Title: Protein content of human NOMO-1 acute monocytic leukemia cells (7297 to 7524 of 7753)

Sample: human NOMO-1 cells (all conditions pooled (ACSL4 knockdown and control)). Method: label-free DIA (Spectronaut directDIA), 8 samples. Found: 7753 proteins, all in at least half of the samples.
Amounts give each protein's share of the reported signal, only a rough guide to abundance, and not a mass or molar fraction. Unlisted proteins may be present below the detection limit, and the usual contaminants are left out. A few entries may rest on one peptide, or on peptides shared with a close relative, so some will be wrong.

Zinc finger protein 280D (ZNF280D) [Q6N043]: 1.6 ppm, seen in 7 of 8; Ubiquitin-conjugating enzyme E2 J2 (UBE2J2) [Q8N2K1]: 1.6 ppm, seen in 7 of 8; D-aminoacyl-tRNA deacylase 2 (DTD2) [Q96FN9]: 1.6 ppm, seen in 4 of 8; Transmembrane protein 269 (TMEM269) [A0A1B0GVZ9]: 1.6 ppm, seen in 7 of 8; Centrosomal protein of 78 kDa (CEP78) [Q5JTW2]: 1.6 ppm, seen in 7 of 8; Zinc finger and BTB domain-containing protein 40 (ZBTB40) [Q9NUA8]: 1.6 ppm; Transmembrane protein 94 (TMEM94) [Q12767]: 1.6 ppm; Protein spinster homolog 3 (SPNS3) [Q6ZMD2]: 1.6 ppm; DNA-directed RNA polymerase II subunit RPB4 (POLR2D) [O15514]: 1.6 ppm; Proline and serine-rich protein 2 (PROSER2) [Q86WR7]: 1.6 ppm; Syntaxin-11 (STX11) [O75558]: 1.6 ppm; Bifunctional heparan sulfate N-deacetylase/N-sulfotransferase 2 (NDST2) [P52849]: 1.6 ppm, seen in 7 of 8; Neurotrophin receptor-interacting factor homolog (ZNF274) [Q96GC6]: 1.6 ppm; CUE domain-containing protein 2 (CUEDC2) [Q9H467]: 1.6 ppm, seen in 7 of 8; Death-associated protein kinase 1 (DAPK1) [P53355]: 1.6 ppm; Exocyst complex component 6B (EXOC6B) [Q9Y2D4]: 1.6 ppm, seen in 7 of 8; Leucine-rich repeat-containing protein 71 (LRRC71) [Q8N4P6]: 1.6 ppm, seen in 7 of 8; BTB/POZ domain-containing protein KCTD7 (KCTD7) [Q96MP8]: 1.6 ppm; Complement factor I (CFI) [P05156]: 1.6 ppm, seen in 4 of 8; F-box only protein 44 (FBXO44) [Q9H4M3]: 1.6 ppm, seen in 5 of 8; Spindlin interactor and repressor of chromatin-binding protein (SPINDOC) [Q9BUA3]: 1.6 ppm; Protein TALPID3 (KIAA0586) [Q9BVV6]: 1.6 ppm; Zinc finger protein 362 (ZNF362) [Q5T0B9]: 1.6 ppm; Forkhead box protein O3 (FOXO3) [O43524]: 1.6 ppm; Pleckstrin homology-like domain family A member 2 (PHLDA2) [Q53GA4]: 1.6 ppm, seen in 6 of 8; Bifunctional heparan sulfate N-deacetylase/N-sulfotransferase 1 (NDST1) [P52848]: 1.6 ppm, seen in 7 of 8; Protein-associating with the carboxyl-terminal domain of ezrin (SCYL3) [Q8IZE3]: 1.6 ppm; Eosinophil peroxidase (EPX) [P11678]: 1.6 ppm; Double-strand-break repair protein rad21-like protein 1 (RAD21L1) [Q9H4I0]: 1.6 ppm, seen in 6 of 8; Nuclear apoptosis-inducing factor 1 (NAIF1) [Q69YI7]: 1.6 ppm.
Zinc finger matrin-type protein 2 (ZMAT2) [Q96NC0]: 1.6 ppm; Butyrophilin subfamily 2 member A1 (BTN2A1) [Q7KYR7]: 1.5 ppm; Zinc finger protein 195 (ZNF195) [O14628]: 1.5 ppm; Inactive phospholipase C-like protein 1 (PLCL1) [Q15111]: 1.5 ppm, seen in 4 of 8; Leucine-rich repeat-containing protein 58 (LRRC58) [Q96CX6]: 1.5 ppm; Cadherin-related family member 1 (CDHR1) [Q96JP9]: 1.5 ppm; Ubiquitin-ribosomal protein eL40 fusion protein (UBA52) [P62987]: 1.5 ppm; Protein FAM193A (FAM193A) [P78312]: 1.5 ppm; Leucine-rich repeat- and IQ domain-containing protein 1 (LRRIQ1) [Q96JM4]: 1.5 ppm; Copine-7 (CPNE7) [Q9UBL6]: 1.5 ppm, seen in 7 of 8; F-box only protein 5 (FBXO5) [Q9UKT4]: 1.5 ppm; Caprin-2 (CAPRIN2) [Q6IMN6]: 1.5 ppm; DEP domain-containing mTOR-interacting protein (DEPTOR) [Q8TB45]: 1.5 ppm, seen in 7 of 8; Sialidase-3 (NEU3) [Q9UQ49]: 1.5 ppm; YY1-associated factor 2 (YAF2) [Q8IY57]: 1.5 ppm; Lysine-specific demethylase 5B (KDM5B) [Q9UGL1]: 1.5 ppm; Transcription factor IIIB 50 kDa subunit (BRF2) [Q9HAW0]: 1.5 ppm; Synaptosomal-associated protein 47 (SNAP47) [Q5SQN1]: 1.5 ppm; F-box/LRR-repeat protein 15 (FBXL15) [Q9H469]: 1.5 ppm, seen in 7 of 8; Ubiquitin carboxyl-terminal hydrolase 30 (USP30) [Q70CQ3]: 1.5 ppm; TBC1 domain family member 9 (TBC1D9) [Q6ZT07]: 1.5 ppm, seen in 4 of 8; Interleukin-31 receptor subunit alpha (IL31RA) [Q8NI17]: 1.5 ppm; Nucleus accumbens-associated protein 2 (NACC2) [Q96BF6]: 1.5 ppm; Polypeptide N-acetylgalactosaminyltransferase 10 (GALNT10) [Q86SR1]: 1.5 ppm; RNA-binding region-containing protein 3 (RNPC3) [Q96LT9]: 1.5 ppm; Proton-coupled amino acid transporter 1 (SLC36A1) [Q7Z2H8]: 1.5 ppm; Polyadenylate-binding protein 3 (PABPC3) [Q9H361]: 1.5 ppm, seen in 7 of 8; Na(+)/H(+) exchange regulatory cofactor NHE-RF2 (NHERF2) [Q15599]: 1.5 ppm, seen in 7 of 8; Leucine-rich repeat serine/threonine-protein kinase 2 (LRRK2) [Q5S007]: 1.5 ppm; Myelin expression factor 2 (MYEF2) [Q9P2K5]: 1.4 ppm.
E3 ubiquitin-protein ligase HACE1 (HACE1) [Q8IYU2]: 1.4 ppm; Methylcytosine dioxygenase TET2 (TET2) [Q6N021]: 1.4 ppm; Probable tRNA (uracil-O(2)-)-methyltransferase (TRMT44) [Q8IYL2]: 1.4 ppm; BLOC-1-related complex subunit 6 (BORCS6) [Q96GS4]: 1.4 ppm; Transcription factor 12 (TCF12) [Q99081]: 1.4 ppm; Decapping and exoribonuclease protein (DXO) [O77932]: 1.4 ppm, seen in 7 of 8; Zinc finger and SCAN domain-containing protein 26 (ZSCAN26) [Q16670]: 1.4 ppm, seen in 7 of 8; Zinc finger protein 131 (ZNF131) [P52739]: 1.4 ppm; WD repeat and FYVE domain-containing protein 3 (WDFY3) [Q8IZQ1]: 1.4 ppm; tRNA (cytosine(34)-C(5))-methyltransferase, mitochondrial (NSUN3) [Q9H649]: 1.4 ppm; Cdc42 effector protein 3 (CDC42EP3) [Q9UKI2]: 1.4 ppm; TOM1-like protein 2 (TOM1L2) [Q6ZVM7]: 1.4 ppm, seen in 7 of 8; Scm-like with four MBT domains protein 1 (SFMBT1) [Q9UHJ3]: 1.4 ppm, seen in 7 of 8; Zinc transporter ZIP9 (SLC39A9) [Q9NUM3]: 1.4 ppm; Inositol-trisphosphate 3-kinase A (ITPKA) [P23677]: 1.4 ppm, seen in 7 of 8; STE20-related kinase adapter protein alpha (STRADA) [Q7RTN6]: 1.4 ppm, seen in 7 of 8; Zinc finger protein 3 (ZNF3) [P17036]: 1.4 ppm; Actin-binding LIM protein 3 (ABLIM3) [O94929]: 1.4 ppm, seen in 6 of 8; Tetratricopeptide repeat protein 7B (TTC7B) [Q86TV6]: 1.4 ppm, seen in 6 of 8; Solute carrier family 2, facilitated glucose transporter member 10 (SLC2A10) [O95528]: 1.4 ppm, seen in 7 of 8; Probable splicing factor YJU2B (YJU2B) [P13994]: 1.4 ppm; B-cell receptor-associated protein 29 (BCAP29) [Q9UHQ4]: 1.4 ppm; Rho guanine nucleotide exchange factor 3 (ARHGEF3) [Q9NR81]: 1.4 ppm, seen in 7 of 8; Serine/threonine-protein kinase greatwall (MASTL) [Q96GX5]: 1.4 ppm, seen in 7 of 8; DNA polymerase lambda (POLL) [Q9UGP5]: 1.4 ppm, seen in 7 of 8; Mitochondrial nicotinamide adenine dinucleotide transporter SLC25A52 (SLC25A52/SLC25A51) [Q3SY17]: 1.4 ppm, seen in 7 of 8; Hyaluronidase-3 (HYAL3) [O43820]: 1.4 ppm, seen in 7 of 8; NADH dehydrogenase (ubiquinone) complex I, assembly factor 6 (NDUFAF6) [Q330K2]: 1.4 ppm; Zinc finger protein OZF (ZNF146) [Q15072]: 1.4 ppm; Tastin (TROAP) [Q12815]: 1.4 ppm.
Ninjurin-1 (NINJ1) [Q92982]: 1.4 ppm, seen in 6 of 8; Glutathione S-transferase Mu 4 (GSTM4) [Q03013]: 1.4 ppm, seen in 7 of 8; Zinc finger protein 443 (ZNF443) [Q9Y2A4]: 1.4 ppm, seen in 6 of 8; Segment polarity protein dishevelled homolog DVL-1 (DVL1) [O14640]: 1.4 ppm; Cytosolic carboxypeptidase 1 (AGTPBP1) [Q9UPW5]: 1.4 ppm; Palmitoyltransferase ZDHHC21 (ZDHHC21) [Q8IVQ6]: 1.4 ppm, seen in 7 of 8; Transmembrane protein 208 (TMEM208) [Q9BTX3]: 1.4 ppm, seen in 4 of 8; Transcription factor Gibbin (AHDC1) [Q5TGY3]: 1.4 ppm, seen in 7 of 8; SH3 and PX domain-containing protein 2A (SH3PXD2A) [Q5TCZ1]: 1.4 ppm, seen in 7 of 8; CCAAT/enhancer-binding protein gamma (CEBPG) [P53567]: 1.3 ppm; DCN1-like protein 3 (DCUN1D3) [Q8IWE4]: 1.3 ppm, seen in 5 of 8; Ataxin-7-like protein 2 (ATXN7L2) [Q5T6C5]: 1.3 ppm; Zinc finger protein 791 (ZNF791) [Q3KP31]: 1.3 ppm, seen in 7 of 8; Oxysterol-binding protein-related protein 7 (OSBPL7) [Q9BZF2]: 1.3 ppm, seen in 7 of 8; Microtubule organization protein AKNA (AKNA) [Q7Z591]: 1.3 ppm; Diacylglycerol kinase theta (DGKQ) [P52824]: 1.3 ppm; ER lumen protein-retaining receptor 2 (KDELR2) [P33947]: 1.3 ppm; Outer kinetochore KNL1 complex subunit KNL1 (KNL1) [Q8NG31]: 1.3 ppm; Germ cell-less protein-like 1 (GMCL1) [Q96IK5]: 1.3 ppm; Phospholipase ABHD3 (ABHD3) [Q8WU67]: 1.3 ppm, seen in 7 of 8; Serpin-like protein HMSD (HMSD) [A8MTL9]: 1.3 ppm, seen in 7 of 8; Actin-like protein 8 (ACTL8) [Q9H568]: 1.3 ppm, seen in 5 of 8; Transcriptional enhancer factor TEF-1 (TEAD1) [P28347]: 1.3 ppm, seen in 6 of 8; Transcriptional activator GLI3 (GLI3) [P10071]: 1.3 ppm, seen in 7 of 8; Sulfotransferase 1A2 (SULT1A2) [P50226]: 1.3 ppm, seen in 7 of 8; Ubiquitin thioesterase OTUB2 (OTUB2) [Q96DC9]: 1.3 ppm; Lymphoid enhancer-binding factor 1 (LEF1) [Q9UJU2]: 1.3 ppm; E3 ubiquitin-protein ligase Topors (TOPORS) [Q9NS56]: 1.3 ppm, seen in 7 of 8; Charged multivesicular body protein 4c (CHMP4C) [Q96CF2]: 1.3 ppm, seen in 6 of 8; GDNF-inducible zinc finger protein 1 (GZF1) [Q9H116]: 1.3 ppm.
Protein FAM53C (FAM53C) [Q9NYF3]: 1.3 ppm, seen in 6 of 8; Tyrosine-protein kinase ZAP-70 (ZAP70) [P43403]: 1.3 ppm, seen in 5 of 8; Embigin (EMB) [Q6PCB8]: 1.3 ppm; Dehydrogenase/reductase SDR family member 11 (DHRS11) [Q6UWP2]: 1.3 ppm, seen in 5 of 8; Zinc finger protein with KRAB and SCAN domains 4 (ZKSCAN4) [Q969J2]: 1.3 ppm, seen in 7 of 8; Arginine-glutamic acid dipeptide repeats protein (RERE) [Q9P2R6]: 1.3 ppm, seen in 7 of 8; Kinesin-associated protein 3 (KIFAP3) [Q92845]: 1.3 ppm; Four and a half LIM domains protein 3 (FHL3) [Q13643]: 1.3 ppm, seen in 5 of 8; Vang-like protein 1 (VANGL1) [Q8TAA9]: 1.3 ppm; Protein bassoon (BSN) [Q9UPA5]: 1.3 ppm; DNA polymerase kappa (POLK) [Q9UBT6]: 1.3 ppm; Myomegalin (PDE4DIP) [Q5VU43]: 1.3 ppm; Ral GTPase-activating protein subunit alpha-1 (RALGAPA1) [Q6GYQ0]: 1.3 ppm; Sphingosine kinase 2 (SPHK2) [Q9NRA0]: 1.3 ppm, seen in 7 of 8; Sorting nexin-33 (SNX33) [Q8WV41]: 1.3 ppm, seen in 6 of 8; Melanoma-associated antigen D1 (MAGED1) [Q9Y5V3]: 1.3 ppm; Centrin-3 (CETN3) [O15182]: 1.3 ppm, seen in 7 of 8; MAP kinase-activated protein kinase 5 (MAPKAPK5) [Q8IW41]: 1.3 ppm, seen in 7 of 8; Tyrosine-protein kinase Fyn (FYN) [P06241]: 1.3 ppm, seen in 6 of 8; Centrosomal P4.1-associated protein (CPAP) [Q9HC77]: 1.2 ppm; Fatty acid desaturase 3 (FADS3) [Q9Y5Q0]: 1.2 ppm, seen in 6 of 8; Glycylpeptide N-tetradecanoyltransferase 2 (NMT2) [O60551]: 1.2 ppm; SLIT-ROBO Rho GTPase-activating protein 1 (SRGAP1) [Q7Z6B7]: 1.2 ppm, seen in 7 of 8; RING finger and CHY zinc finger domain-containing protein 1 (RCHY1) [Q96PM5]: 1.2 ppm, seen in 5 of 8; Astrocytic phosphoprotein PEA-15 (PEA15) [Q15121]: 1.2 ppm; Beclin 1-associated autophagy-related key regulator (ATG14) [Q6ZNE5]: 1.2 ppm, seen in 7 of 8; Carbamoyl-phosphate synthase [ammonia], mitochondrial (CPS1) [P31327]: 1.2 ppm, seen in 7 of 8; Kunitz-type protease inhibitor 1 (SPINT1) [O43278]: 1.2 ppm; 7-methylguanosine phosphate-specific 5'-nucleotidase (NT5C3B) [Q969T7]: 1.2 ppm, seen in 5 of 8; Structure-specific endonuclease subunit SLX4 (SLX4) [Q8IY92]: 1.2 ppm.
Melanoma-associated antigen 2 (MAGEA2) [P43356]: 1.2 ppm, seen in 6 of 8; Protein SERAC1 (SERAC1) [Q96JX3]: 1.2 ppm, seen in 6 of 8; Mitochondrial coenzyme A transporter SLC25A42 (SLC25A42) [Q86VD7]: 1.2 ppm; Zinc finger protein with KRAB and SCAN domains 3 (ZKSCAN3) [Q9BRR0]: 1.2 ppm, seen in 6 of 8; Maestro heat-like repeat-containing protein family member 1 (MROH1) [Q8NDA8]: 1.2 ppm; 3'-5' exoribonuclease HELZ2 (HELZ2) [Q9BYK8]: 1.2 ppm; F-box only protein 33 (FBXO33) [Q7Z6M2]: 1.2 ppm, seen in 7 of 8; Zinc finger and BTB domain-containing protein 1 (ZBTB1) [Q9Y2K1]: 1.2 ppm, seen in 7 of 8; Shiftless antiviral inhibitor of ribosomal frameshifting protein (SHFL) [Q9NUL5]: 1.2 ppm, seen in 7 of 8; Zinc finger protein 618 (ZNF618) [Q5T7W0]: 1.2 ppm, seen in 7 of 8; CD177 antigen (CD177) [Q8N6Q3]: 1.2 ppm, seen in 7 of 8; MutS protein homolog 5 (MSH5) [O43196]: 1.2 ppm; Leucine-rich repeat-containing protein 1 (LRRC1) [Q9BTT6]: 1.2 ppm; MTRF1L release factor glutamine methyltransferase (HEMK1) [Q9Y5R4]: 1.2 ppm, seen in 7 of 8; Exonuclease 1 (EXO1) [Q9UQ84]: 1.2 ppm; Filamin A-interacting protein 1-like (FILIP1L) [Q4L180]: 1.2 ppm, seen in 5 of 8; Cullin-associated NEDD8-dissociated protein 2 (CAND2) [O75155]: 1.2 ppm, seen in 4 of 8; Cocaine esterase (CES2) [O00748]: 1.2 ppm; Cathepsin O (CTSO) [P43234]: 1.2 ppm, seen in 7 of 8; Phosphatidylinositol N-acetylglucosaminyltransferase subunit Q (PIGQ) [Q9BRB3]: 1.2 ppm, seen in 7 of 8; Amyloid beta precursor protein binding family B member 2 (APBB2) [Q92870]: 1.2 ppm, seen in 7 of 8; Zinc finger protein 557 (ZNF557) [Q8N988]: 1.1 ppm, seen in 6 of 8; Secernin-1 (SCRN1) [Q12765]: 1.1 ppm; Nestin (NES) [P48681]: 1.1 ppm, seen in 5 of 8; Single-stranded DNA-binding protein 4 (SSBP4) [Q9BWG4]: 1.1 ppm, seen in 7 of 8; SUMO-interacting motif-containing protein 1 (SIMC1) [Q8NDZ2]: 1.1 ppm; Putative methyltransferase NSUN5C (NSUN5P2) [Q63ZY6]: 1.1 ppm, seen in 7 of 8; Phosphatidate phosphatase LPIN2 (LPIN2) [Q92539]: 1.1 ppm, seen in 7 of 8; Bromodomain and WD repeat-containing protein 3 (BRWD3) [Q6RI45]: 1.1 ppm, seen in 6 of 8; Zinc finger protein 8 (ZNF8) [P17098]: 1.1 ppm.
Mitogen-activated protein kinase 7 (MAPK7) [Q13164]: 1.1 ppm; Ubiquitin carboxyl-terminal hydrolase 37 (USP37) [Q86T82]: 1.1 ppm; Protein CLN8 (CLN8) [Q9UBY8]: 1.1 ppm, seen in 7 of 8; Otoferlin (OTOF) [Q9HC10]: 1.1 ppm, seen in 7 of 8; Copper transport protein ATOX1 (ATOX1) [O00244]: 1.1 ppm; ATP-sensitive inward rectifier potassium channel 14 (KCNJ14) [Q9UNX9]: 1.1 ppm, seen in 7 of 8; Cytoplasmic polyadenylation element-binding protein 2 (CPEB2/CPEB3) [Q7Z5Q1]: 1.1 ppm, seen in 7 of 8; CASP8-associated protein 2 (CASP8AP2) [Q9UKL3]: 1.1 ppm, seen in 5 of 8; Interferon-induced protein with tetratricopeptide repeats 5 (IFIT5) [Q13325]: 1.1 ppm; Rho guanine nucleotide exchange factor 9 (ARHGEF9) [O43307]: 1.1 ppm; Dual specificity protein phosphatase 22 (DUSP22) [Q9NRW4]: 1.1 ppm, seen in 7 of 8; Polyprenal reductase (SRD5A3) [Q9H8P0]: 1.1 ppm; Protein FAM98C (FAM98C) [Q17RN3]: 1.1 ppm; Homeobox protein Hox-B4 (HOXB4) [P17483]: 1.1 ppm, seen in 5 of 8; E3 ubiquitin-protein ligase TTC3 (TTC3) [P53804]: 1.1 ppm; Serine/threonine-protein kinase/endoribonuclease IRE1 (ERN1) [O75460]: 1.1 ppm, seen in 7 of 8; Signal transducer and activator of transcription 4 (STAT4) [Q14765]: 1.1 ppm, seen in 4 of 8; Syntaxin-binding protein 4 (STXBP4) [Q6ZWJ1]: 1.1 ppm, seen in 5 of 8; RCC1 and BTB domain-containing protein 1 (RCBTB1) [Q8NDN9]: 1.1 ppm; TRAF2 and NCK-interacting protein kinase (TNIK) [Q9UKE5]: 1.1 ppm; E3 SUMO-protein ligase KIAA1586 (KIAA1586) [Q9HCI6]: 1.1 ppm, seen in 7 of 8; Kelch-like protein 26 (KLHL26) [Q53HC5]: 1.1 ppm, seen in 5 of 8; Retroelement silencing factor 1 (RESF1) [Q9HCM1]: 1.1 ppm; Toll-like receptor 9 (TLR9) [Q9NR96]: 1 ppm, seen in 7 of 8; Signal-induced proliferation-associated 1-like protein 3 (SIPA1L3) [O60292]: 1 ppm, seen in 7 of 8; Biotinidase (BTD) [P43251]: 1 ppm, seen in 7 of 8; Carbonic anhydrase 5B, mitochondrial (CA5B) [Q9Y2D0]: 1 ppm, seen in 6 of 8; Death effector domain-containing protein (DEDD) [O75618]: 1 ppm; FLYWCH-type zinc finger-containing protein 1 (FLYWCH1) [Q4VC44]: 1 ppm, seen in 5 of 8; F-BAR domain only protein 2 (FCHO2) [Q0JRZ9]: 1 ppm, seen in 7 of 8.
EEF1A lysine methyltransferase 2 (EEF1AKMT2) [Q5JPI9]: 1 ppm, seen in 5 of 8; Neuromedin-U (NMU) [P48645]: 1 ppm, seen in 6 of 8; Homeobox-containing protein 1 (HMBOX1) [Q6NT76]: 1 ppm; Disintegrin and metalloproteinase domain-containing protein 28 (ADAM28) [Q9UKQ2]: 1 ppm, seen in 7 of 8; Protein O-linked-mannose beta-1,2-N-acetylglucosaminyltransferase 1 (POMGNT1) [Q8WZA1]: 1 ppm, seen in 6 of 8; Transcription initiation protein SPT3 homolog (SUPT3H) [O75486]: 1 ppm, seen in 7 of 8; Protein SLX4IP (SLX4IP) [Q5VYV7]: 1 ppm; Focadhesin (FOCAD) [Q5VW36]: 1 ppm, seen in 7 of 8; Semaphorin-7A (SEMA7A) [O75326]: 1 ppm, seen in 5 of 8; Neuroserpin (SERPINI1) [Q99574]: 1 ppm, seen in 7 of 8; GTPase IMAP family member 1 (GIMAP1) [Q8WWP7]: 1 ppm, seen in 7 of 8; Small integral membrane protein 24 (SMIM24) [O75264]: 1 ppm, seen in 4 of 8; Vacuolar protein sorting-associated protein 37B (VPS37B) [Q9H9H4]: 1 ppm; Metabotropic glutamate receptor 5 (GRM5) [P41594]: 0.98 ppm, seen in 5 of 8; Transmembrane and coiled-coil domain-containing protein 4 (TMCO4) [Q5TGY1]: 0.98 ppm, seen in 7 of 8; Testis-specific Y-encoded-like protein 2 (TSPYL2) [Q9H2G4]: 0.98 ppm, seen in 7 of 8; LON peptidase N-terminal domain and RING finger protein 3 (LONRF3) [Q496Y0]: 0.98 ppm, seen in 6 of 8; Dihydropyrimidinase-related protein 3 (DPYSL3) [Q14195]: 0.98 ppm, seen in 6 of 8.